## Proteins of the rat retina after experimentally elevated eye pressure and control IgG injection (1 to 346 of 692)

Sprague Dawley rats had episcleral veins occluded to raise intraocular pressure chronically, a model of glaucoma-like damage to retinal ganglion cells. The eyes received an intravitreal injection of a non-specific IgG as a control treatment, and the retinas were dissected and analysed by label-free mass spectrometry.

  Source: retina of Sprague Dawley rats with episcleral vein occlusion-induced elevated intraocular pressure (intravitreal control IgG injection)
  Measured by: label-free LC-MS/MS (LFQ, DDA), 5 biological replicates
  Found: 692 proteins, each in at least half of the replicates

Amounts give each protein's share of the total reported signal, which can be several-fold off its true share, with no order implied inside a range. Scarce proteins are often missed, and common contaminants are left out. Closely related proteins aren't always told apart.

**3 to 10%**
  Eno1, Alpha-enolase
  Gapdh, Glyceraldehyde-3-phosphate dehydrogenase
  Sag, S-arrestin

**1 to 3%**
  Actb, Actin, cytoplasmic 1
  Ca2, Carbonic anhydrase 2
  Ckb, Creatine kinase B-type
  Glul, Glutamine synthetase
  Gnb1, Guanine nucleotide-binding protein G(I)/G(S)/G(T) subunit beta-1
  Hba1, Hemoglobin subunit alpha-1/2
  Ldha, L-lactate dehydrogenase A chain
  Mdh1, Malate dehydrogenase, cytoplasmic
  Pgk1, Phosphoglycerate kinase 1
  Pkm, Pyruvate kinase PKM
  Rho, Rhodopsin
  Tpi1, Triosephosphate isomerase
  Tuba1b, Tubulin alpha-1B chain
  Tubb4b, Tubulin beta-4B chain

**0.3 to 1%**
  Alb, Albumin
  Aldoa, Fructose-bisphosphate aldolase A
  Aldoc, Fructose-bisphosphate aldolase C
  Anp32a, Acidic leucine-rich nuclear phosphoprotein 32 family member A
  Atp1a3, Sodium/potassium-transporting ATPase subunit alpha-3
  Atp5f1b, ATP synthase F(1) complex catalytic subunit beta, mitochondrial
  Basp1, Brain acid soluble protein 1
  Calb2, Calretinin
  Calm3/Calm2/Calm1, Calmodulin-3
  Calr, Calreticulin
  Cltc, Clathrin heavy chain 1
  Crym, Ketimine reductase mu-crystallin
  Dbi, Acyl-CoA-binding protein
  Dpysl2, Dihydropyrimidinase-related protein 2
  Eef1a1, Elongation factor 1-alpha 1
  Eno2, Gamma-enolase
  Gdi1, Rab GDP dissociation inhibitor alpha
  Gfap, Glial fibrillary acidic protein
  Glo1, Lactoylglutathione lyase
  Gnao1, Guanine nucleotide-binding protein G(o) subunit alpha
  Gnat3, Guanine nucleotide-binding protein G(t) subunit alpha-3
  Got1, Aspartate aminotransferase, cytoplasmic
  Gpi, Glucose-6-phosphate isomerase
  Hbb, Hemoglobin subunit beta-1
  Hnrnpa2b1, Heterogeneous nuclear ribonucleoproteins A2/B1
  Hnrnpk, Heterogeneous nuclear ribonucleoprotein K
  Hsp90aa1, Heat shock protein HSP 90-alpha
  Hspa8, Heat shock cognate 71 kDa protein
  Ldhb, L-lactate dehydrogenase B chain
  Marcks, Myristoylated alanine-rich C-kinase substrate
  Mdh2, Malate dehydrogenase, mitochondrial
  Mif, Macrophage migration inhibitory factor
  Ncam1, Neural cell adhesion molecule 1
  Pdc, Phosducin
  Pebp1, Phosphatidylethanolamine-binding protein 1
  Pgam1, Phosphoglycerate mutase 1
  Ppia, Peptidyl-prolyl cis-trans isomerase A
  Prdx1, Peroxiredoxin-1
  Prdx2, Peroxiredoxin-2
  Rab6a, Ras-related protein Rab-6A
  Stxbp1, Syntaxin-binding protein 1
  Tkt, Transketolase
  Tuba1a/Tuba3a, Tubulin alpha-1A chain
  Tubb2a, Tubulin beta-2A chain
  Tubb5, Tubulin beta-5 chain
  Ubc/Ubb/Rps27a/…, Polyubiquitin-C
  Uchl1, Ubiquitin carboxyl-terminal hydrolase isozyme L1
  Vim, Vimentin
  Ywhae, 14-3-3 protein epsilon
  Ywhag, 14-3-3 protein gamma
  Ywhaq, 14-3-3 protein theta
  Ywhaz, 14-3-3 protein zeta/delta

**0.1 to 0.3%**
  Abat, 4-aminobutyrate aminotransferase, mitochondrial
  Aco2, Aconitate hydratase, mitochondrial
  Ahcy, Adenosylhomocysteinase
  Akr1b1, Aldo-keto reductase family 1 member B1
  Anp32e, Acidic leucine-rich nuclear phosphoprotein 32 family member E
  Arf2/Arf1/Arf3, ADP-ribosylation factor 2
  Arhgdia, Rho GDP-dissociation inhibitor 1
  Atp1a1, Sodium/potassium-transporting ATPase subunit alpha-1
  Atp1b1, Sodium/potassium-transporting ATPase subunit beta-1
  Atp1b2, Sodium/potassium-transporting ATPase subunit beta-2
  Atp5f1a, ATP synthase F(1) complex subunit alpha, mitochondrial
  Atp6v1b2, V-type proton ATPase subunit B, brain isoform
  Cadm1, Cell adhesion molecule 1
  Canx, Calnexin
  Cend1, Cell cycle exit and neuronal differentiation protein 1
  Cfl1, Cofilin-1
  Ckmt1, Creatine kinase U-type, mitochondrial
  Crip2, Cysteine-rich protein 2
  Crmp1, Dihydropyrimidinase-related protein 1
  Cryaa, Alpha-crystallin A chain
  Crybb2, Beta-crystallin B2
  Cs, Citrate synthase, mitochondrial
  Cycs, Cytochrome c, somatic
  Dnm1, Dynamin-1
  Dpysl4, Dihydropyrimidinase-related protein 4
  Dpysl5, Dihydropyrimidinase-related protein 5
  Fabp5, Fatty acid-binding protein 5
  Gdi2, Rab GDP dissociation inhibitor beta
  Gnai2, Guanine nucleotide-binding protein G(i) subunit alpha-2
  Gnb3, Guanine nucleotide-binding protein G(I)/G(S)/G(T) subunit beta-3
  Got2, Aspartate aminotransferase, mitochondrial
  Gpm6a, Neuronal membrane glycoprotein M6-a
  Gsta3/Gsta5, Glutathione S-transferase alpha-3
  H2aj/H2ac25/H2ac18, Histone H2A type 1-E
  H2bc1, Histone H2B type 1
  Hint1, Adenosine 5'-monophosphoramidase HINT1
  Hmgb1, High mobility group protein B1
  Hnrnpa1, Heterogeneous nuclear ribonucleoprotein A1
  Hnrnpa3, Heterogeneous nuclear ribonucleoprotein A3
  Hnrnpd, Heterogeneous nuclear ribonucleoprotein D0
  Hnrnpdl, Heterogeneous nuclear ribonucleoprotein D-like
  Hnrnph1, Heterogeneous nuclear ribonucleoprotein H
  Hnrnpl, Heterogeneous nuclear ribonucleoprotein L
  Hnrnpu, Heterogeneous nuclear ribonucleoprotein U
  Hprt1, Hypoxanthine-guanine phosphoribosyltransferase
  Hsp90ab1, Heat shock protein HSP 90-beta
  Hspa1b/Hspa1a, Heat shock 70 kDa protein 1B
  Hspa4, Heat shock 70 kDa protein 4
  Hspd1, 60 kDa heat shock protein, mitochondrial
  Hspe1, 10 kDa heat shock protein, mitochondrial
  Impdh1, Inosine-5'-monophosphate dehydrogenase 1
  Map1b, Microtubule-associated protein 1B
  Matr3, Matrin-3
  Ndrg2, Protein NDRG2
  Nme1/Nme2, Nucleoside diphosphate kinase A
  Nsf, Vesicle-fusing ATPase
  Pacsin1, Protein kinase C and casein kinase substrate in neurons protein 1
  Park7, Parkinson disease protein 7 homolog
  Pdia3, Protein disulfide-isomerase A3
  Pfkl, ATP-dependent 6-phosphofructokinase, liver type
  Pgrmc1, Membrane-associated progesterone receptor component 1
  Prdx3, Thioredoxin-dependent peroxide reductase, mitochondrial
  Prdx6, Peroxiredoxin-6
  Prph2, Peripherin-2
  Ptma, Prothymosin alpha
  Ptms, Parathymosin
  Rab1A, Ras-related protein Rab-1A
  Rab3a, Ras-related protein Rab-3A
  Rab3b, Ras-related protein Rab-3B
  Rab3d, GTP-binding protein Rab-3D
  Ran/Rasl2-9, GTP-binding nuclear protein Ran
  Rom1, Rod outer segment membrane protein 1
  Rpsa, Small ribosomal subunit protein uS2
  Rtn4, Reticulon-4
  Set, Protein SET
  Sh3gl2, Endophilin-A1
  Slc12a5, Solute carrier family 12 member 5
  Slc1a3, Excitatory amino acid transporter 1
  Slc25a4, ADP/ATP translocase 1
  Slc6a1, Sodium- and chloride-dependent GABA transporter 1
  Sncb, Beta-synuclein
  Sod1, Superoxide dismutase [Cu-Zn]
  Sptan1, Spectrin alpha chain, non-erythrocytic 1
  Stip1, Stress-induced-phosphoprotein 1
  Sv2a, Synaptic vesicle glycoprotein 2A
  Syn1, Synapsin-1
  Syp, Synaptophysin
  Syt1, Synaptotagmin-1
  Taldo1, Transaldolase
  Tmsb4x, Thymosin beta-4
  Tuba4a, Tubulin alpha-4A chain
  Tubb3, Tubulin beta-3 chain
  Uba1, Ubiquitin-like modifier-activating enzyme 1
  Ube2n, Ubiquitin-conjugating enzyme E2 N
  Ugt1a1/Ugt1a6/Ugt1a8/…, UDP-glucuronosyltransferase 1A1
  Vamp2/Vamp3, Vesicle-associated membrane protein 2
  Vcp, Transitional endoplasmic reticulum ATPase
  Wdr1, WD repeat-containing protein 1
  Ywhab, 14-3-3 protein beta/alpha

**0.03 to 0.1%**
  Acly, ATP-citrate synthase
  Actn4, Alpha-actinin-4
  Actr1a, Alpha-centractin
  Add1, Alpha-adducin
  Adh5, Alcohol dehydrogenase class-3
  Ak1, Adenylate kinase isoenzyme 1
  Akr1a1, Aldo-keto reductase family 1 member A1
  Aldh5a1, Succinate-semialdehyde dehydrogenase, mitochondrial
  Amph, Amphiphysin
  Anp32b, Acidic leucine-rich nuclear phosphoprotein 32 family member B
  Ap1b1, AP-1 complex subunit beta-1
  Ap2a2, AP-2 complex subunit alpha-2
  Ap2m1, AP-2 complex subunit mu
  Apex1, DNA repair nuclease/redox regulator APEX1
  Arl3, ADP-ribosylation factor-like protein 3
  Asrgl1, Isoaspartyl peptidase/L-asparaginase
  Atp1b3, Sodium/potassium-transporting ATPase subunit beta-3
  Atp2b1, Plasma membrane calcium-transporting ATPase 1
  Atp5f1c, ATP synthase F(1) complex subunit gamma, mitochondrial
  Atp5pd, ATP synthase peripheral stalk subunit d, mitochondrial
  Atp5pf, ATP synthase peripheral stalk subunit F6, mitochondrial
  Atp5po, ATP synthase peripheral stalk subunit OSCP, mitochondrial
  Atp6v0a1, V-type proton ATPase 116 kDa subunit a 1
  Atp6v1e1, V-type proton ATPase subunit E 1
  Bcat1, Branched-chain-amino-acid aminotransferase, cytosolic
  Bin1, Myc box-dependent-interacting protein 1
  Blmh, Bleomycin hydrolase
  Bsg, Basigin
  Cadm2, Cell adhesion molecule 2
  Cadps, Calcium-dependent secretion activator 1
  Camk2d, Calcium/calmodulin-dependent protein kinase type II subunit delta
  Camkv, CaM kinase-like vesicle-associated protein
  Cand1, Cullin-associated NEDD8-dissociated protein 1
  Cap1, Adenylyl cyclase-associated protein 1
  Capza2, F-actin-capping protein subunit alpha-2
  Cbr1, Carbonyl reductase [NADPH] 1
  Cct2, T-complex protein 1 subunit beta
  Cct3, T-complex protein 1 subunit gamma
  Cct4, T-complex protein 1 subunit delta
  Cct5, T-complex protein 1 subunit epsilon
  Cdc42, Cell division control protein 42 homolog
  Cirbp, Cold-inducible RNA-binding protein
  Cnrip1, CB1 cannabinoid receptor-interacting protein 1
  Cops2, COP9 signalosome complex subunit 2
  Cp, Ceruloplasmin
  Crabp1, Cellular retinoic acid-binding protein 1
  Cryab, Alpha-crystallin B chain
  Cryba4, Beta-crystallin A4
  Cstb, Cystatin-B
  Ctsd, Cathepsin D
  Ddah1, N(G),N(G)-dimethylarginine dimethylaminohydrolase 1
  Ddah2, Putative hydrolase DDAH2
  Ddb1, DNA damage-binding protein 1
  Ddx1, ATP-dependent RNA helicase DDX1
  Ddx39b, Spliceosome RNA helicase Ddx39b
  Dlat, Dihydrolipoyllysine-residue acetyltransferase component of pyruvate dehydrogenase complex, mitochondrial
  Dld, Dihydrolipoyl dehydrogenase, mitochondrial
  Dnajc5, DnaJ homolog subfamily C member 5
  Dpysl3, Dihydropyrimidinase-related protein 3
  Dstn, Destrin
  Dync1h1, Cytoplasmic dynein 1 heavy chain 1
  Dynll2, Dynein light chain 2, cytoplasmic
  Eef1a2, Elongation factor 1-alpha 2
  Eef1g, Elongation factor 1-gamma
  Eif4a2, Eukaryotic initiation factor 4A-II
  Eif5a, Eukaryotic translation initiation factor 5A-1
  Elavl1, ELAV-like protein 1
  Fkbp1a, Peptidyl-prolyl cis-trans isomerase FKBP1A
  Fscn1, Fascin
  Gls, Glutaminase kidney isoform, mitochondrial
  Glud1, Glutamate dehydrogenase 1, mitochondrial
  Gna11, Guanine nucleotide-binding protein subunit alpha-11
  Gnb2, Guanine nucleotide-binding protein G(I)/G(S)/G(T) subunit beta-2
  Gnb5, Guanine nucleotide-binding protein subunit beta-5
  Gstm1, Glutathione S-transferase Mu 1
  Gstm7, Glutathione S-transferase Mu 7
  Gstp1, Glutathione S-transferase P
  H1-4, Histone H1.4
  Hdgf, Hepatoma-derived growth factor
  Hdgfl3, Hepatoma-derived growth factor-related protein 3
  Hibadh, 3-hydroxyisobutyrate dehydrogenase, mitochondrial
  Hk1, Hexokinase-1
  Hmgb2, High mobility group protein B2
  Hmgn5, High mobility group nucleosome-binding domain-containing protein 5
  Hnrnpc, Heterogeneous nuclear ribonucleoprotein C
  Hnrnpf, Heterogeneous nuclear ribonucleoprotein F
  Hnrnpm, Heterogeneous nuclear ribonucleoprotein M
  Hsp90b1, Endoplasmin
  Hspa5, Endoplasmic reticulum chaperone BiP
  Hspa9, Stress-70 protein, mitochondrial
  Idh3a, Isocitrate dehydrogenase [NAD] subunit alpha, mitochondrial
  Idh3B, Isocitrate dehydrogenase [NAD] subunit beta, mitochondrial
  Idh3g, Isocitrate dehydrogenase [NAD] subunit gamma 1, mitochondrial
  Impa1, Inositol monophosphatase 1
  Impg2, Interphotoreceptor matrix proteoglycan 2
  Ivd, Isovaleryl-CoA dehydrogenase, mitochondrial
  Khsrp, Far upstream element-binding protein 2
  Kpnb1, Importin subunit beta-1
  Map2, Microtubule-associated protein 2
  Map6, Microtubule-associated protein 6
  Mapk1, Mitogen-activated protein kinase 1
  Nap1l1, Nucleosome assembly protein 1-like 1
  Napb, Beta-soluble NSF attachment protein
  Ncl, Nucleolin
  Nfasc, Neurofascin
  Nono, Non-POU domain-containing octamer-binding protein
  Npm1, Nucleophosmin
  Nptn, Neuroplastin
  Nsfl1c, NSFL1 cofactor p47
  P11517, Hemoglobin subunit beta-2
  P4hb, Protein disulfide-isomerase
  P56571, ES1 protein homolog, mitochondrial
  Pcp4, Calmodulin regulator protein PCP4
  Pdha1, Pyruvate dehydrogenase E1 component subunit alpha, somatic form, mitochondrial
  Pdhb, Pyruvate dehydrogenase E1 component subunit beta, mitochondrial
  Pea15, Astrocytic phosphoprotein PEA-15
  Pfkm, ATP-dependent 6-phosphofructokinase, muscle type
  Pfn1, Profilin-1
  Pgd, 6-phosphogluconate dehydrogenase, decarboxylating
  Pgm1, Phosphoglucomutase-1
  Ppp2ca, Serine/threonine-protein phosphatase 2A catalytic subunit alpha isoform
  Prdx5, Peroxiredoxin-5, mitochondrial
  Prkar2a, cAMP-dependent protein kinase type II-alpha regulatory subunit
  Prpf19, Pre-mRNA-processing factor 19
  Psap, Prosaposin
  Psma5, Proteasome subunit alpha type-5
  Psmb6, Proteasome subunit beta type-6
  Ptges3, Prostaglandin E synthase 3
  Pura, Transcriptional activator protein Pur-alpha
  Purb, Transcriptional regulator protein Pur-beta
  Pygb, Glycogen phosphorylase, brain form
  Rab11b/Rab11a, Ras-related protein Rab-11B
  Rab14, Ras-related protein Rab-14
  Rab2a, Ras-related protein Rab-2A
  Rab5a, Ras-related protein Rab-5A
  Rab7a, Ras-related protein Rab-7a
  Rac1, Ras-related C3 botulinum toxin substrate 1
  Rack1, Small ribosomal subunit protein RACK1
  Rbmxl1/Rbmxrtl/Rbmx, RNA binding motif protein, X-linked-like-1
  Reep6, Receptor expression-enhancing protein 6
  Rhoa, Transforming protein RhoA
  Rph3a, Rabphilin-3A
  Rps3, Small ribosomal subunit protein uS3
  Rtn1, Reticulon-1
  Scamp1, Secretory carrier-associated membrane protein 1
  Scrn1, Secernin-1
  Sdha, Succinate dehydrogenase [ubiquinone] flavoprotein subunit, mitochondrial
  Septin7, Septin-7
  Serbp1, SERPINE1 mRNA-binding protein 1
  Skp1, S-phase kinase-associated protein 1
  Slc16a1, Monocarboxylate transporter 1
  Slc24a1, Sodium/potassium/calcium exchanger 1
  Slc25a3, Solute carrier family 25 member 3
  Slc25a5, ADP/ATP translocase 2
  Slc32a1, Vesicular inhibitory amino acid transporter
  Slc3a2, Amino acid transporter heavy chain SLC3A2
  Slc6a11, Sodium- and chloride-dependent GABA transporter 3
  Slc6a9, Sodium- and chloride-dependent glycine transporter 1
  Slc7a5, Large neutral amino acids transporter small subunit 1
  Slmap, Sarcolemmal membrane-associated protein
  Snap25, Synaptosomal-associated protein 25
  Snap91, Clathrin coat assembly protein AP180
  Ssb, Lupus La protein homolog
  Stmn1, Stathmin
  Stx1b, Syntaxin-1B
  Stx3, Syntaxin-3
  Suclg1, Succinate--CoA ligase [ADP/GDP-forming] subunit alpha, mitochondrial
  Sv2b, Synaptic vesicle glycoprotein 2B
  Synj1, Synaptojanin-1
  Tagln3, Transgelin-3
  Tcp1, T-complex protein 1 subunit alpha
  Tpm3, Tropomyosin alpha-3 chain
  Txnl1, Thioredoxin-like protein 1
  Ube2v2, Ubiquitin-conjugating enzyme E2 variant 2
  Unc119, Protein unc-119 homolog A
  Vdac1, Non-selective voltage-gated ion channel VDAC1
  Ybx1, Y-box-binding protein 1
  Ywhah, 14-3-3 protein eta

Photoreceptor phototransduction proteins such as S-arrestin, rhodopsin and transducin beta rank near the top, alongside glycolytic enzymes, which fits a retina dominated by rods with high glycolytic flux. Glutamine synthetase and GFAP reflect Müller glia and astrocytes. Hemoglobin and albumin come from blood retained in the tissue.